== Homo sapiens DnaJ homolog subfamily B member 4 (DNAJB4) (entries 1 to 227 of 682) ==

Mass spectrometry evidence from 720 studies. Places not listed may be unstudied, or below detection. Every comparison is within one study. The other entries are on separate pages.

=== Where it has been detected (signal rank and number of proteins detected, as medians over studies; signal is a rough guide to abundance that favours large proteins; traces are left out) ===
• liver endothelial cells  no. 330 of 8400 (1 study)
• cardiac endothelial cells  no. 400 of 8400 (1 study)
• HFFF-TERT fibroblasts (Homo sapiens with human cytomegalovirus)  no. 340 of 5800 (1 study)
• endothelial colony forming cells  no. 420 of 8300 (1 study)
• dermal lymphatic endothelial cells  no. 370 of 4600 (1 study)
• kidney endothelial cells  no. 500 of 8500 (1 study)
• brain endothelial cells  no. 530 of 8500 (1 study)
• lung endothelial cells  no. 550 of 8500 (1 study)
• blood outgrowth endothelial cells  no. 620 of 8300 (1 study)
• bone marrow-derived mesenchymal stromal cells  no. 190 of 650 (1 study)
• aortic endothelial cells  no. 600 of 6100 (2 studies, 400 to 790)
• myoblasts  no. 410 of 2700 (2 studies, 330 to 490)
• myoblasts (Homo sapiens with Zika virus)  no. 480 of 3300 (1 study)
• internal thoracic artery endothelial cells  no. 490 of 3000 (1 study)
• hCMEC/D3 cells  no. 690 of 5500 (2 studies, 650 to 740)
• cholangiocytes  no. 810 of 7500 (1 study)
• HUVEC  no. 780 of 6300 (6 studies, 400 to 2100)
• iPSC-derived endothelial cells  no. 810 of 6700 (1 study)
• kidney tubular epithelial cells  no. 960 of 9200 (1 study)
• prefrontal cortex  no. 940 of 8500 (1 study)
• coronary artery endothelial cells  no. 650 of 3900 (4 studies, 520 to 1100)
• brain microvascular endothelial cells  no. 740 of 4900 (5 studies, 630 to 870)
• MRC-5 cells (Homo sapiens with Simian adenovirus Y25 with Severe acute respiratory syndrome coronavirus 2)  no. 860 of 5900 (1 study)
• astrocytes (Homo sapiens with Severe acute respiratory syndrome coronavirus 2)  no. 840 of 5600 (1 study)
• aortic smooth muscle cells  no. 810 of 5300 (1 study)
• intrahepatic cholangiocarcinoma cell lines  no. 580 of 2700 (1 study)
• OECM-1 cells  no. 920 of 6700 (1 study)
• myotubes  no. 580 of 2500 (3 studies, 510 to 670)
• TIG-3 cells  no. 990 of 6700 (1 study)
• liver sinusoidal endothelial cells  no. 1000 of 6800 (1 study)
• astrocytes (Homo sapiens with Human immunodeficiency virus 1 with Severe acute respiratory syndrome coronavirus 2)  no. 920 of 5600 (1 study)
• heart  no. 810 of 4200 (3 studies, 810 to 1200)
• pancreatic stellate cells  no. 820 of 4200 (1 study)
• mesenchymal stem cells  no. 880 of 4800 (4 studies, 380 to 1200)
• pleura  no. 960 of 5500 (1 study)
• endothelial cells  no. 850 of 4300 (1 study)
• umbilical vein endothelial cells  no. 860 of 4100 (6 studies, 720 to 1800)
• HMEC-1 cells  no. 780 of 3300 (1 study)
• A549 cells (Homo sapiens with Simian adenovirus Y25 with Severe acute respiratory syndrome coronavirus 2)  no. 1100 of 6400 (1 study)
• temporal cortex  no. 940 of 4800 (2 studies, 910 to 980)
• left ventricle  no. 970 of 5000 (5 studies, 730 to 1600)
• bone marrow mesenchymal stem cells  no. 1000 of 5500 (2 studies, 760 to 1300)
• BJ fibroblasts  no. 700 of 2500 (1 study)
• interventricular septum  no. 1000 of 5400 (1 study)
• AC16 cells (Homo sapiens with Severe acute respiratory syndrome coronavirus 2)  no. 960 of 4400 (1 study)
• astrocytes  no. 1000 of 4800 (2 studies, 530 to 1500)
• BT-549 cells  no. 1100 of 5900 (4 studies, 860 to 3000)
• skeletal muscle  no. 700 of 2200 (15 studies, middle half 630 to 840)
• DU145 cells  no. 1200 of 6200 (2 studies, 460 to 1900)
• MO3.13 cells  no. 630 of 1700 (3 studies, 500 to 1500)
• Hs 578T cells  no. 1100 of 5600 (2 studies, 890 to 1400)
• skeletal muscle fibers  no. 710 of 2200 (7 studies, 420 to 1100)
• heart left ventricle  no. 1000 of 4300 (4 studies, 920 to 1400)
• substantia nigra  no. 1100 of 4800 (3 studies, 370 to 1700)
• SK-HEP-1 cells  no. 980 of 3600 (1 study)
• entorhinal cortex  no. 1100 of 4800 (1 study)
• KURAMOCHI cells  no. 1200 of 5100 (1 study)
• hTERT RPE-1 cells  no. 1400 of 7100 (3 studies, 810 to 3100)
• EA.hy926 cells  no. 1500 of 7900 (2 studies)
• skeletal muscle myotubes  no. 1000 of 3400 (2 studies, 880 to 1200)
• pericytes  no. 1400 of 6500 (1 study)
• cerebral cortex  no. 1300 of 5500 (5 studies, 1300 to 1900)
• valve interstitial cells  no. 1600 of 7600 (1 study)
• OVCAR-8 cells  no. 1400 of 6000 (3 studies, 1200 to 1600)
• BEAS-2B cells  no. 1300 of 5100 (2 studies, 1200 to 1400)
• MEL202 R625G-DEG cells  no. 1600 of 7900 (1 study)
• perirhinal cortex  no. 1300 of 4900 (1 study)
• bone marrow stromal stem cells  no. 1100 of 3700 (1 study)
• adipose-derived stem cells  no. 1000 of 3100 (1 study)
• A1847 cells  no. 1200 of 4400 (1 study)
• colorectal cancer organoids  no. 1500 of 6400 (1 study)
• fibroblasts (Homo sapiens with human cytomegalovirus)  no. 1500 of 6600 (1 study)
• OV81.2 cells  no. 1600 of 7200 (1 study)
• 1BR3-hTERT cells  no. 1600 of 7400 (1 study)
• Huh1 cells  no. 1500 of 5900 (2 studies, 1100 to 1900)
• motor cortex  no. 1000 of 3000 (1 study)
• muscle-tendon tissue  no. 1100 of 3000 (1 study)
• SaOS-2 cells  no. 1400 of 5400 (2 studies, 650 to 2200)
• ES-2 cells  no. 1400 of 4800 (1 study)
• NCI-H1568 cells  no. 1700 of 7200 (1 study)
• HFFF-TERT fibroblasts (Homo sapiens with Human betaherpesvirus 5)  no. 1700 of 7000 (2 studies, 1600 to 1700)
• skin fibroblasts  no. 1300 of 4400 (7 studies, 910 to 2600)
• CA1 region of hippocampus  no. 1400 of 5300 (1 study)
• HFFF-TERT fibroblasts (Homo sapiens with Vaccinia virus)  no. 1700 of 6900 (2 studies, 1300 to 2000)
• SNU-475 cells  no. 640 of 1000 (1 study)
• dentate gyrus  no. 1400 of 4900 (1 study)
• femoral artery  no. 1200 of 3600 (1 study)
• A549-ACE2 cells  no. 1600 of 6300 (1 study)
• LX-2 cells  no. 1800 of 7300 (2 studies, 1300 to 2200)
• fibroblasts (Homo sapiens with Murine respirovirus)  no. 1800 of 7300 (1 study)
• 3D bone model  no. 1200 of 3300 (1 study)
• MD55A3 cells  no. 1900 of 7700 (1 study)
• cardiac fibroblasts  no. 1200 of 3200 (2 studies, 890 to 1500)
• hippocampus  no. 1400 of 4200 (3 studies, 1200 to 2100)
• MM1 cells  no. 1700 of 5900 (3 studies, 1200 to 3900)
• NCH82 cells  no. 1100 of 2600 (1 study)
• right atrium  no. 1600 of 5200 (2 studies, 1300 to 1800)
• temporal lobe  no. 1300 of 3800 (1 study)
• dermal fibroblasts  no. 1600 of 5300 (10 studies, middle half 1500 to 1900)
• HFF-1 cells  no. 1600 of 5400 (3 studies, 1600 to 3300)
• Hs68 cells  no. 750 of 1200 (1 study)
• amygdala  no. 920 of 1700 (1 study)
• AC16 cells  no. 1800 of 6500 (2 studies, 1400 to 2100)
• HPNE cells  no. 1600 of 4900 (1 study)
• white matter  no. 1600 of 5200 (2 studies, 1100 to 2200)
• trigeminal ganglion  no. 1100 of 2300 (1 study)
• ARPE-19 cells  no. 1800 of 6600 (2 studies)
• lung microvascular endothelial cells  no. 1500 of 4600 (1 study)
• placenta barrier model  no. 1900 of 7000 (1 study)
• HFFF-TERT fibroblasts  no. 1900 of 6900 (2 studies, 1600 to 2200)
• fibroblasts (Homo sapiens with Human betaherpesvirus 5)  no. 1900 of 6900 (1 study)
• left atrium  no. 1600 of 5300 (1 study)
• K029A cells  no. 1800 of 6600 (1 study)
• adrenal gland  no. 1800 of 6300 (3 studies, 1500 to 2200)
• infrarenal aorta  no. 1100 of 2300 (1 study)
• left ventricle myocardium  no. 1200 of 2700 (2 studies, 820 to 1600)
• sperm  no. 1500 of 4500 (4 studies, 1100 to 4000)
• dental pulp stem cells  no. 1500 of 4400 (1 study)
• intestinal organoid monolayers  no. 1800 of 6300 (1 study)
• SGBS preadipocytes  no. 1200 of 2600 (1 study)
• nasal mucosa  no. 1500 of 4000 (1 study)
• fibroblasts  no. 1800 of 5700 (6 studies, 390 to 2700)
• A673 cells  no. 1800 of 5900 (2 studies, 1000 to 2600)
• frontal cortex  no. 1500 of 3900 (4 studies, 840 to 2300)
• H4 neuroglioma cells  no. 1400 of 3500 (1 study)
• UPMD2 cells  no. 1300 of 3200 (1 study)
• bone marrow mesenchymal progenitor cells  no. 1400 of 3500 (1 study)
• BJ-5ta cells  no. 1900 of 6400 (1 study)
• parietal cortex  no. 1400 of 3700 (1 study)
• premotor cortex  no. 1400 of 3700 (1 study)
• pericytes (Homo sapiens with Human immunodeficiency virus 1 with Severe acute respiratory syndrome coronavirus 2)  no. 1900 of 6500 (1 study)
• bronchial epithelial cells  no. 1500 of 3700 (1 study)
• soleus muscle  no. 1600 of 4700 (2 studies, 580 to 2700)
• dermal microvascular endothelial cells  no. 2000 of 6700 (2 studies, 790 to 3200)
• MRC-5 cells  no. 1700 of 4700 (2 studies, 1200 to 2200)
• NCI-H2030 cells  no. 1800 of 5600 (2 studies, 1800 to 1900)
• pericytes (Homo sapiens with Severe acute respiratory syndrome coronavirus 2)  no. 2000 of 6500 (1 study)
• meibomian gland carcinoma cells  no. 1500 of 3800 (1 study)
• WPMY-1 cells  no. 1300 of 3100 (1 study)
• sensorimotor cortex  no. 1400 of 3200 (1 study)
• endometrium  no. 1500 of 4000 (1 study)
• KGN cells  no. 1600 of 4100 (3 studies, 1300 to 1900)
• H1792 cells  no. 1300 of 2900 (1 study)
• blood  no. 1400 of 3400 (1 study)
• VL-17A cells  no. 1900 of 6100 (1 study)
• amnion  no. 1100 of 2100 (1 study)
• RD cells (Homo sapiens with Enterovirus A71)  no. 1300 of 2600 (1 study)
• U2OS cells  no. 1800 of 5400 (17 studies, middle half 1400 to 2100)
• myospheres  no. 1200 of 2500 (1 study)
• intestinal organoid monolayers (Homo sapiens with microbial community)  no. 2000 of 6300 (1 study)
• occipital cortex  no. 1600 of 3800 (1 study)
• brainstem  no. 1600 of 4000 (1 study)
• HFF-1 cells (Homo sapiens with Human betaherpesvirus 5)  no. 1800 of 5100 (1 study)
• brain  no. 1800 of 4700 (5 studies, 1200 to 3200)
• myocardium  no. 1400 of 2800 (1 study)
• choroid plexus organoids  no. 2000 of 6300 (1 study)
• cardiac organoids  no. 1800 of 5000 (2 studies, 1500 to 2100)
• Tig120 fibroblasts  no. 1500 of 3500 (1 study)
• HFFF2 cells  no. 2100 of 6700 (1 study)
• LM2 cells  no. 2300 of 7400 (1 study)
• middle temporal gyrus  no. 1500 of 3200 (1 study)
• thoracic aorta  no. 2200 of 6800 (1 study)
• iPSC-derived astrocytes  no. 2200 of 6800 (4 studies, 910 to 3000)
• ERα-CALUX cells  no. 1800 of 4700 (1 study)
• U-87 MG cells  no. 2400 of 7900 (2 studies, 1900 to 2900)
• iPSC-derived cardioids  no. 1800 of 4600 (1 study)
• colon cancer cells  no. 2100 of 6100 (1 study)
• DKFZ-BT40 cells  no. 2100 of 5600 (1 study)
• cartilage chondrocytes  no. 1500 of 3100 (1 study)
• iPSC-derived cardiomyocytes  no. 2200 of 6200 (5 studies, 1600 to 4600)
• hepatic stellate cells  no. 2200 of 6400 (1 study)
• A-498 cells  no. 2000 of 5300 (2 studies)
• right atrial appendage  no. 1700 of 3900 (1 study)
• BT-20 cells  no. 2500 of 8100 (1 study)
• HMC3 cells  no. 2500 of 8100 (2 studies, 2400 to 2600)
• medulla oblongata  no. 1500 of 2900 (1 study)
• Flp-In T-REx 293 cells  no. 2600 of 8300 (1 study)
• RERF-LC-KJ cells  no. 1600 of 3300 (1 study)
• ECRF24 cells  no. 1600 of 3300 (1 study)
• glioblastoma cells  no. 2300 of 6800 (4 studies, 360 to 2600)
• IMR-90 cells  no. 2500 of 7500 (1 study)
• bone marrow mesenchymal stromal cells  no. 2000 of 4800 (2 studies, 1600 to 2300)
• NCI-H838 cells  no. 1600 of 3100 (1 study)
• LM3 cells  no. 2100 of 5300 (1 study)
• mural thrombus  no. 1200 of 1700 (1 study)
• dorsolateral prefrontal cortex  no. 1500 of 2800 (1 study)
• synovial fibroblasts  no. 1800 of 4100 (2 studies, 1400 to 2300)
• NCI-H1650 cells  no. 1700 of 3300 (1 study)
• anus  no. 1500 of 2600 (1 study)
• iPSC-derived macrophages  no. 2100 of 5300 (3 studies, 1300 to 5500)
• A549 cells  no. 2400 of 6700 (22 studies, middle half 2100 to 2900)
• HCT116 cells  no. 2300 of 6000 (24 studies, middle half 1700 to 2600)
• cerebellum  no. 1800 of 3700 (4 studies, 1400 to 2100)
• MNT-1 cells  no. 2300 of 5800 (2 studies, 2200 to 2300)
• type 2 skeletal muscle fibers  no. 1300 of 1900 (1 study)
• SNU-423 cells  no. 2400 of 6600 (1 study)
• T24 cells  no. 2300 of 6100 (2 studies, 1100 to 3500)
• type 1 skeletal muscle fibers  no. 1300 of 1900 (1 study)
• colon submucosa/wall  no. 1600 of 3000 (1 study)
• SNU-387 cells  no. 2400 of 6300 (2 studies, 2000 to 2800)
• DKFZ-BT66 cells  no. 2300 of 5700 (1 study)
• pancreatic cancer cells  no. 2400 of 6300 (1 study)
• osteoblasts  no. 2600 of 7100 (1 study)
• 1321N1 cells  no. 3200 of 11000 (1 study)
• mitral valve  no. 1700 of 3000 (1 study)
• glioma stem cells  no. 2800 of 8500 (2 studies, 2400 to 3200)
• MDA-MB-231 cells  no. 2400 of 6300 (16 studies, middle half 2200 to 4000)
• left atrial appendage  no. 1400 of 2200 (1 study)
• synovial membrane  no. 2600 of 7000 (1 study)
• cancer-associated fibroblasts  no. 2500 of 6700 (2 studies, 1300 to 3800)
• right ventricle myocardium  no. 1600 of 2600 (1 study)
• foreskin fibroblasts  no. 2600 of 7200 (1 study)
• low-grade serous ovarian cancer cells  no. 1800 of 3400 (1 study)
• mesangial cells  no. 2600 of 6800 (1 study)
• HSMM-C3 cells  no. 2000 of 4100 (1 study)
• ovarian clear cell carcinoma cells  no. 2500 of 6100 (1 study)
• KMS-34 cells  no. 2200 of 4700 (1 study)
• RKO cells  no. 2400 of 5900 (7 studies, 650 to 3800)
• midbrain organoids  no. 2500 of 6300 (1 study)
• HFFF2 cells (Homo sapiens with Human betaherpesvirus 5)  no. 2600 of 6800 (1 study)
• pancreas  no. 2100 of 4200 (2 studies, 1300 to 2800)
• A549 cells (Homo sapiens with Influenza B virus)  no. 2400 of 5300 (1 study)
• tumor pericytes  no. 2400 of 5600 (1 study)
• UPMM3 cells  no. 1800 of 3200 (1 study)
• A549 cells (Homo sapiens with Influenza A virus)  no. 2700 of 7100 (4 studies, 1800 to 3600)
• cardiac microtissue  no. 1900 of 3300 (1 study)
• carotid atherosclerotic plaque  no. 2200 of 4400 (1 study)